## Rattus norvegicus Mturn – Maturin

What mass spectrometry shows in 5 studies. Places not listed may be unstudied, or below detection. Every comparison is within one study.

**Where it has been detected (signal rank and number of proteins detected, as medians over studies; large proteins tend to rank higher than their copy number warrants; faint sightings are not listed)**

• cortical neurons — #2200 of 4700 (1 study)
• kidney — #3800 of 7600 (2 studies, 3300 to 4200)
• hippocampus — #4300 of 6800 (2 studies, 2500 to 6000)